Title: tmcc3 (Transmembrane and coiled-coil domain family 3), Danio rerio

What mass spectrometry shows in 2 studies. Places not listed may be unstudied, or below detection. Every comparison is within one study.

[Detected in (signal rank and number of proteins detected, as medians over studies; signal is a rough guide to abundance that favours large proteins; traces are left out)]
* sperm; #2500 of 4700 (1 study)
* PAC2 cells; #3700 of 6400 (1 study)

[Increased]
* day 14 (stationary phase) vs day 8 (exponential phase), in zebrafish PAC2 embryonic cell line cultured cells: 1.7x (n=4)
* day 28 (late stationary phase) vs day 4 (early exponential phase), in zebrafish PAC2 embryonic cell line cultured cells: 2.2x (n=3)
* day 18 (early stationary phase) vs day 7 (mid-exponential phase), in zebrafish PAC2 embryonic cell line cultured cells: 2.6x (n=3)